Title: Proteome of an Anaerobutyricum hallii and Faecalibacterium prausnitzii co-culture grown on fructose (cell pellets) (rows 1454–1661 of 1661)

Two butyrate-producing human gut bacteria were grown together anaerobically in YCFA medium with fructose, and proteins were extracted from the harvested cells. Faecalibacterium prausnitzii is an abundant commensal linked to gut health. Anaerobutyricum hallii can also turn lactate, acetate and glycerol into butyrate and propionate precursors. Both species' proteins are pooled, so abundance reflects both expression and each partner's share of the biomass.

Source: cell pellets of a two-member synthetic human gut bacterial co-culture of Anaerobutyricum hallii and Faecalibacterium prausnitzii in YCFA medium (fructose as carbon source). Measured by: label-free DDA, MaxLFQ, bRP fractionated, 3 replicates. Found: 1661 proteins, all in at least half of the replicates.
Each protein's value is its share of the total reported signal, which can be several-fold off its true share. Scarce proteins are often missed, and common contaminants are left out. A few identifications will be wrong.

Rank	Gene or accession	Name	Organism	Abundance (ppm)	Seen in
1454	WP_005929221.1	DUF4194 domain-containing protein	Faecalibacterium prausnitzii	29	2/3
1455	WP_021908178.1	(d)CMP kinase		28	2/3
1456	WP_035393220.1	LysR family transcriptional regulator	Faecalibacterium prausnitzii	28	3/3
1457	WP_005928412.1	type I pullulanase	Faecalibacterium prausnitzii	28	3/3
1458	WP_005930935.1	excinuclease ABC subunit UvrB	Faecalibacterium prausnitzii	28	2/3
1459	WP_005936589.1	hypothetical protein	Faecalibacterium prausnitzii	28	3/3
1460	WP_005934877.1	LysR family transcriptional regulator	Faecalibacterium prausnitzii	28	2/3
1461	WP_005929228.1	LysR family transcriptional regulator	Faecalibacterium prausnitzii	27	2/3
1462	WP_005930573.1	deoxyguanosinetriphosphate triphosphohydrolase	Faecalibacterium prausnitzii	27	3/3
1463	WP_005936434.1	hypothetical protein	Faecalibacterium prausnitzii	27	2/3
1464	WP_005932966.1	1,3-beta-galactosyl-N-acetylhexosamine phosphorylase	Faecalibacterium prausnitzii	27	2/3
1465	WP_005929329.1	glycosyltransferase family 2 protein	Faecalibacterium prausnitzii	27	3/3
1466	WP_099357237.1	chromosome segregation protein SMC	Faecalibacterium prausnitzii	27	3/3
1467	WP_096241018.1	molecular chaperone HtpG	Anaerobutyricum hallii	27	2/3
1468	WP_035393706.1	HAD family phosphatase	Faecalibacterium prausnitzii	27	2/3
1469	WP_005930125.1	hydroxyethylthiazole kinase	Faecalibacterium prausnitzii	27	2/3
1470	WP_005929161.1	tRNA uridine-5-carboxymethylaminomethyl(34) synthesis GTPase MnmE	Faecalibacterium prausnitzii	27	3/3
1471	WP_035393394.1	aminoacyl-tRNA hydrolase	Faecalibacterium prausnitzii	27	2/3
1472	WP_005936124.1	DEAD/DEAH box helicase	Faecalibacterium prausnitzii	27	3/3
1473	WP_096239049.1	diaminopimelate decarboxylase		27	3/3
1474	WP_035394050.1	oleate hydratase	Faecalibacterium prausnitzii	26	2/3
1475	WP_005935139.1	hypothetical protein	Faecalibacterium prausnitzii	26	2/3
1476	WP_005932263.1	NAD(P)H-hydrate dehydratase	Faecalibacterium prausnitzii	26	2/3
1477	CS7D02G161200.1.cds1			26	2/3
1478	WP_096239437.1	redox-sensing transcriptional repressor Rex	Anaerobutyricum hallii	26	3/3
1479	WP_082210765.1	N4-gp56 family major capsid protein	Faecalibacterium prausnitzii	26	2/3
1480	WP_005928716.1	HAD family phosphatase	Faecalibacterium prausnitzii	26	2/3
1481	CS6A02G303800.1.cds1			26	2/3
1482	WP_099357223.1	5-bromo-4-chloroindolyl phosphate hydrolysis protein	Faecalibacterium prausnitzii	26	3/3
1483	CS2A02G344600.1			26	2/3
1484	WP_096240874.1	RNA-binding transcriptional accessory protein	Anaerobutyricum hallii	26	3/3
1485	WP_005930296.1	glycogen synthase	Faecalibacterium prausnitzii	25	3/3
1486	WP_096239281.1	DNA-directed RNA polymerase subunit omega	Anaerobutyricum hallii	25	2/3
1487	WP_005930953.1	DNA recombination protein RmuC	Faecalibacterium prausnitzii	25	3/3
1488	WP_096241378.1	UDP-N-acetylmuramate--L-alanine ligase	Anaerobutyricum hallii	25	2/3
1489	WP_005928852.1	SDR family oxidoreductase	Faecalibacterium prausnitzii	25	2/3
1490	WP_096240330.1	2-isopropylmalate synthase	Anaerobutyricum hallii	25	3/3
1491	WP_096241314.1	Ig-like domain-containing protein	Anaerobutyricum hallii	25	2/3
1492	WP_021906144.1	protein jag	Anaerobutyricum hallii	25	2/3
1493	WP_002593556.1	helix-turn-helix transcriptional regulator		25	3/3
1494	WP_005928448.1	hypothetical protein	Faecalibacterium prausnitzii	25	2/3
1495	WP_035393582.1	ABC transporter ATP-binding protein/permease	Faecalibacterium prausnitzii	25	3/3
1496	WP_015565765.1	ABC transporter ATP-binding protein	Faecalibacterium prausnitzii	25	2/3
1497	CS4B02G328100.1.cds1			25	3/3
1498	WP_035393769.1	MoxR family ATPase	Faecalibacterium prausnitzii	25	2/3
1499	WP_005929838.1	protease Lon-related BREX system protein BrxL	Faecalibacterium prausnitzii	25	2/3
1500	WP_005935873.1	hypothetical protein	Faecalibacterium prausnitzii	24	2/3
1501	WP_005928472.1	MurR/RpiR family transcriptional regulator	Faecalibacterium prausnitzii	24	2/3
1502	WP_096241140.1	F0F1 ATP synthase subunit alpha	Anaerobutyricum hallii	24	2/3
1503	WP_005936626.1	PTS sugar transporter subunit IIB	Faecalibacterium prausnitzii	24	3/3
1504	WP_005929539.1	SAM-dependent DNA methyltransferase	Faecalibacterium prausnitzii	24	2/3
1505	WP_096240357.1	flavodoxin family protein		24	2/3
1506	WP_005931448.1	PAC domain protein	Faecalibacterium prausnitzii	24	2/3
1507	WP_021907833.1	50S ribosomal protein L29	Anaerobutyricum hallii	23	2/3
1508	WP_096239551.1	peptide-binding protein		23	3/3
1509	WP_005929212.1	leucine-rich repeat domain-containing protein	Faecalibacterium prausnitzii	23	3/3
1510	WP_035393213.1	hypothetical protein	Faecalibacterium prausnitzii	23	3/3
1511	WP_035394880.1	P1 family peptidase	Faecalibacterium prausnitzii	23	2/3
1512	WP_099357225.1	hypothetical protein	Faecalibacterium prausnitzii	23	2/3
1513	WP_005933024.1	amidohydrolase family protein	Faecalibacterium prausnitzii	23	2/3
1514	WP_096238845.1	fumarate hydratase	Anaerobutyricum hallii	23	2/3
1515	WP_005930092.1	J domain-containing protein	Faecalibacterium prausnitzii	23	2/3
1516	WP_035393171.1	chorismate mutase	Faecalibacterium prausnitzii	23	3/3
1517	WP_096241256.1	peptide chain release factor 3		23	2/3
1518	WP_005931321.1	ferrous iron transport protein A	Faecalibacterium prausnitzii	23	2/3
1519	WP_096239280.1	guanylate kinase	Anaerobutyricum hallii	23	2/3
1520	WP_005934047.1	redox-active protein	Faecalibacterium prausnitzii	23	2/3
1521	WP_035394986.1	DEAD/DEAH box helicase	Faecalibacterium prausnitzii	23	2/3
1522	WP_021907850.1	NADP-dependent malic enzyme		23	2/3
1523	WP_021907702.1	Fe-S cluster assembly scaffold protein NifU		23	2/3
1524	WP_099357172.1	hypothetical protein	Faecalibacterium prausnitzii	22	2/3
1525	WP_035394656.1	ATP-dependent DNA helicase	Faecalibacterium prausnitzii	22	2/3
1526	WP_005934504.1	DUF1858 domain-containing protein	Faecalibacterium prausnitzii	22	3/3
1527	WP_005928437.1	chorismate synthase	Faecalibacterium prausnitzii	22	3/3
1528	WP_005935355.1	carbohydrate ABC transporter permease	Faecalibacterium prausnitzii	22	3/3
1529	WP_035393710.1	tRNA (adenosine(37)-N6)-threonylcarbamoyltransferase complex ATPase subunit type 1 TsaE	Faecalibacterium prausnitzii	22	2/3
1530	WP_099357187.1	uracil-xanthine permease	Faecalibacterium prausnitzii	22	2/3
1531	WP_005929321.1	ABC transporter permease subunit	Faecalibacterium prausnitzii	22	2/3
1532	WP_096239077.1	pantoate--beta-alanine ligase	Anaerobutyricum hallii	22	2/3
1533	WP_097771955.1	2-dehydropantoate 2-reductase	Faecalibacterium prausnitzii	22	3/3
1534	WP_005936487.1	glycosyltransferase	Faecalibacterium prausnitzii	22	3/3
1535	WP_005928757.1	MarR family transcriptional regulator	Faecalibacterium prausnitzii	22	2/3
1536	WP_005933828.1	phosphatase	Faecalibacterium prausnitzii	22	2/3
1537	WP_005934860.1	hypothetical protein	Faecalibacterium prausnitzii	22	2/3
1538	WP_005933185.1	gamma-glutamyl-gamma-aminobutyrate hydrolase family protein	Faecalibacterium prausnitzii	21	2/3
1539	WP_005929740.1	M23 family metallopeptidase	Faecalibacterium prausnitzii	21	2/3
1540	WP_099357306.1	excinuclease ABC subunit UvrA	Faecalibacterium prausnitzii	21	3/3
1541	WP_082210792.1	DNA repair protein RadA	Faecalibacterium prausnitzii	21	2/3
1542	WP_005932827.1	tRNA 2-thiocytidine(32) synthetase TtcA	Faecalibacterium prausnitzii	21	3/3
1543	WP_005935125.1	hypothetical protein	Faecalibacterium prausnitzii	21	2/3
1544	WP_035393752.1	ketopantoate reductase family protein	Faecalibacterium prausnitzii	21	2/3
1545	WP_035393724.1	DNA translocase FtsK	Faecalibacterium prausnitzii	21	3/3
1546	WP_096238984.1	precorrin-2 C(20)-methyltransferase	Anaerobutyricum hallii	21	2/3
1547	WP_005934849.1	anaerobic ribonucleoside-triphosphate reductase activating protein	Faecalibacterium prausnitzii	21	3/3
1548	WP_005932684.1	DUF370 domain-containing protein	Faecalibacterium prausnitzii	20	3/3
1549	WP_005929794.1	helix-turn-helix transcriptional regulator	Faecalibacterium prausnitzii	20	2/3
1550	WP_005932660.1	SMC-Scp complex subunit ScpB	Faecalibacterium prausnitzii	20	2/3
1551	WP_096241217.1	cysteine desulfurase NifS	Anaerobutyricum hallii	20	2/3
1552	WP_005930833.1	type 1 glutamine amidotransferase-like domain-containing protein	Faecalibacterium prausnitzii	20	2/3
1553	WP_021906974.1	sulfate adenylyltransferase subunit CysD	Anaerobutyricum hallii	20	2/3
1554	CS4D02G206100.1			20	2/3
1555	WP_096240241.1	bifunctional methylenetetrahydrofolate dehydrogenase/methenyltetrahydrofolate cyclohydrolase FolD	Anaerobutyricum hallii	20	2/3
1556	WP_096239296.1	UDP-N-acetylmuramoyl-L-alanine--D-glutamate ligase		20	2/3
1557	WP_005930570.1	DNA primase	Faecalibacterium prausnitzii	20	3/3
1558	WP_035394383.1	protein BmrU	Faecalibacterium prausnitzii	20	2/3
1559	WP_097772283.1	tRNA and rRNA cytosine-C5-methylase	Faecalibacterium prausnitzii	19	3/3
1560	WP_005935624.1	SMC family ATPase	Faecalibacterium prausnitzii	19	3/3
1561	WP_096239356.1	NAD(P)/FAD-dependent oxidoreductase	Anaerobutyricum hallii	19	2/3
1562	WP_096241193.1	homoserine dehydrogenase	Anaerobutyricum hallii	19	2/3
1563	WP_005931758.1	type III pantothenate kinase	Faecalibacterium prausnitzii	19	2/3
1564	WP_021906354.1	glutamate synthase large subunit		19	2/3
1565	WP_005928416.1	AAA family ATPase	Faecalibacterium prausnitzii	19	3/3
1566	WP_005934933.1	pyridoxal-phosphate dependent enzyme	Faecalibacterium prausnitzii	19	3/3
1567	WP_021906887.1	16S rRNA (adenine(1518)-N(6)/adenine(1519)-N(6))-dimethyltransferase RsmA	Anaerobutyricum hallii	19	2/3
1568	WP_096240428.1	acetylglutamate kinase		19	2/3
1569	WP_005931146.1	citrate synthase	Faecalibacterium prausnitzii	18	2/3
1570	WP_005934363.1	HAD hydrolase family protein	Faecalibacterium prausnitzii	18	3/3
1571	WP_005932402.1	ATP-binding protein	Faecalibacterium prausnitzii	18	2/3
1572	WP_005929220.1	hypothetical protein	Faecalibacterium prausnitzii	18	3/3
1573	WP_096240390.1	chorismate synthase	Anaerobutyricum hallii	18	2/3
1574	WP_005929305.1	1-acyl-sn-glycerol-3-phosphate acyltransferase	Faecalibacterium prausnitzii	18	2/3
1575	WP_096240867.1	ATP-dependent Clp protease ATP-binding subunit ClpX	Anaerobutyricum hallii	18	2/3
1576	WP_005929354.1	ATP-binding protein	Faecalibacterium prausnitzii	18	2/3
1577	WP_005934357.1	DUF2344 domain-containing protein	Faecalibacterium prausnitzii	18	2/3
1578	WP_096239404.1	patatin family protein	Anaerobutyricum hallii	18	2/3
1579	WP_035394168.1	tRNA pseudouridine(55) synthase TruB	Faecalibacterium prausnitzii	18	2/3
1580	CS1B02G249000.1			18	2/3
1581	WP_096239308.1	ribulokinase		18	2/3
1582	WP_096239875.1	dihydropteroate synthase	Anaerobutyricum hallii	17	3/3
1583	WP_005934068.1	glycoside hydrolase family 2	Faecalibacterium prausnitzii	17	2/3
1584	WP_021906420.1	response regulator transcription factor		17	2/3
1585	WP_005347230.1	choloylglycine hydrolase family protein		17	2/3
1586	WP_147585144.1	pyruvate kinase	Faecalibacterium prausnitzii	17	2/3
1587	WP_021907658.1	dTDP-4-amino-4,6-dideoxygalactose transaminase		17	2/3
1588	WP_005929368.1	recombinase family protein	Faecalibacterium prausnitzii	17	2/3
1589	WP_096239416.1	ribonuclease		17	2/3
1590	WP_005936167.1	OadG family protein	Faecalibacterium prausnitzii	16	2/3
1591	WP_021906758.1	NADH peroxidase		16	2/3
1592	WP_096239100.1	glycogen synthase GlgA	Anaerobutyricum hallii	16	2/3
1593	WP_096241576.1	amidophosphoribosyltransferase		16	2/3
1594	CS5B02G181500.1.cds1			16	2/3
1595	WP_096239480.1	methionyl aminopeptidase		16	2/3
1596	WP_005929352.1	biosynthetic-type acetolactate synthase large subunit	Faecalibacterium prausnitzii	16	2/3
1597	WP_096239078.1	bifunctional phosphopantothenoylcysteine decarboxylase/phosphopantothenate--cysteine ligase CoaBC	Anaerobutyricum hallii	16	2/3
1598	WP_005934861.1	tRNA pseudouridine(38-40) synthase TruA	Faecalibacterium prausnitzii	16	2/3
1599	WP_096240430.1	bifunctional ornithine acetyltransferase/N-acetylglutamate synthase		16	2/3
1600	WP_005936437.1	leucine-rich repeat protein	Faecalibacterium prausnitzii	16	3/3
1601	WP_096241159.1	uracil phosphoribosyltransferase	Anaerobutyricum hallii	16	2/3
1602	WP_099357352.1	glycosyltransferase	Faecalibacterium prausnitzii	16	2/3
1603	WP_005932735.1	AI-2E family transporter	Faecalibacterium prausnitzii	16	2/3
1604	WP_005934063.1	NAD(P)H-hydrate epimerase	Faecalibacterium prausnitzii	15	2/3
1605	WP_005930014.1	hypothetical protein	Faecalibacterium prausnitzii	15	3/3
1606	WP_096241391.1	ATP synthase F1 subunit epsilon	Anaerobutyricum hallii	15	2/3
1607	WP_021906200.1	type III pantothenate kinase		15	2/3
1608	WP_035394644.1	SDR family oxidoreductase	Faecalibacterium prausnitzii	15	2/3
1609	WP_005929355.1	threonine ammonia-lyase	Faecalibacterium prausnitzii	15	2/3
1610	WP_005922661.1	hypothetical protein	Faecalibacterium prausnitzii	15	2/3
1611	WP_005935716.1	sensor histidine kinase KdpD	Faecalibacterium prausnitzii	15	2/3
1612	WP_021907809.1	F0F1 ATP synthase subunit B		15	2/3
1613	CS5D02G492400.1			15	2/3
1614	WP_005929359.1	[cytidine(C)-cytidine(C)-adenosine (A)]-adding enzyme	Faecalibacterium prausnitzii	15	2/3
1615	WP_005931639.1	carboxylesterase/lipase family protein	Faecalibacterium prausnitzii	15	2/3
1616	WP_005934531.1	hypothetical protein	Faecalibacterium prausnitzii	14	2/3
1617	WP_096240426.1	aspartate aminotransferase family protein		14	2/3
1618	CS4D02G018500.1			14	2/3
1619	WP_096239489.1	UMP kinase		14	2/3
1620	WP_035393704.1	GntR family transcriptional regulator	Faecalibacterium prausnitzii	14	2/3
1621	WP_005931791.1	amino acid ABC transporter ATP-binding protein	Faecalibacterium prausnitzii	14	2/3
1622	WP_015529876.1	hypothetical protein		14	2/3
1623	WP_096240564.1	U32 family peptidase	Anaerobutyricum hallii	14	2/3
1624	WP_099357191.1	xanthine dehydrogenase	Faecalibacterium prausnitzii	14	2/3
1625	WP_097771954.1	RNase adapter RapZ	Faecalibacterium prausnitzii	13	2/3
1626	WP_005931941.1	ABC transporter ATP-binding protein	Faecalibacterium prausnitzii	13	2/3
1627	WP_021907898.1	acetolactate synthase small subunit		13	2/3
1628	WP_005928419.1	WYL domain-containing protein	Faecalibacterium prausnitzii	13	2/3
1629	WP_096239721.1	alanine:cation symporter family protein	Anaerobutyricum hallii	13	2/3
1630	WP_096241289.1	DEAD/DEAH box helicase	Anaerobutyricum hallii	12	2/3
1631	WP_096241277.1	asparagine--tRNA ligase	Anaerobutyricum hallii	12	2/3
1632	CS3A02G483000.1			12	2/3
1633	WP_097773713.1	methylase	Faecalibacterium prausnitzii	12	2/3
1634	WP_005936657.1	DUF4869 domain-containing protein		12	2/3
1635	WP_005929521.1	DEAD/DEAH box helicase family protein	Faecalibacterium prausnitzii	11	2/3
1636	WP_147585131.1	TIGR02646 family protein	Faecalibacterium prausnitzii	11	2/3
1637	WP_055297959.1	PH domain-containing protein	Anaerobutyricum hallii	11	2/3
1638	WP_008396523.1	cardiolipin synthase	Faecalibacterium prausnitzii	11	2/3
1639	WP_005936586.1	hypothetical protein	Faecalibacterium prausnitzii	11	2/3
1640	WP_005933375.1	hypothetical protein	Faecalibacterium prausnitzii	11	2/3
1641	WP_096239454.1	NADH-quinone oxidoreductase subunit NuoF	Anaerobutyricum hallii	11	2/3
1642	WP_021906994.1	XTP/dITP diphosphatase	Anaerobutyricum hallii	11	2/3
1643	WP_099357310.1	ABC transporter ATP-binding protein	Faecalibacterium prausnitzii	11	2/3
1644	WP_005934388.1	replication-associated recombination protein A	Faecalibacterium prausnitzii	11	2/3
1645	WP_005935321.1	MMPL family transporter	Faecalibacterium prausnitzii	10	2/3
1646	WP_035393607.1	hypothetical protein	Faecalibacterium prausnitzii	10	2/3
1647	WP_096239570.1	thioether cross-link-forming SCIFF peptide maturase	Anaerobutyricum hallii	10	2/3
1648	WP_050762769.1	MATE family efflux transporter	Faecalibacterium prausnitzii	10	2/3
1649	WP_005922678.1	hypothetical protein	Faecalibacterium prausnitzii	9.9	2/3
1650	WP_096240481.1	biosynthetic-type acetolactate synthase large subunit	Anaerobutyricum hallii	9.9	2/3
1651	WP_005931678.1	LacI family transcriptional regulator	Faecalibacterium prausnitzii	9.9	2/3
1652	WP_099357251.1	FtsQ-type POTRA domain-containing protein	Faecalibacterium prausnitzii	9.8	2/3
1653	WP_096239423.1	signal recognition particle protein	Anaerobutyricum hallii	9.8	2/3
1654	WP_005932953.1	glycerol-3-phosphate 1-O-acyltransferase PlsY	Faecalibacterium prausnitzii	9.6	2/3
1655	WP_035393673.1	glycosyltransferase family 2 protein	Faecalibacterium prausnitzii	9.5	2/3
1656	WP_005933713.1	ABC transporter ATP-binding protein	Faecalibacterium prausnitzii	9.4	2/3
1657	WP_096239449.1	acetyl-CoA carboxylase carboxyltransferase subunit beta		9.1	2/3
1658	CS7D02G031800.1.cds1			8.6	2/3
1659	WP_005934728.1	chloride channel protein	Faecalibacterium prausnitzii	7.8	2/3
1660	WP_021906695.1	tRNA guanosine(34) transglycosylase Tgt		7	2/3
1661	WP_005931887.1	ATP-binding cassette domain-containing protein	Faecalibacterium prausnitzii	4.6	2/3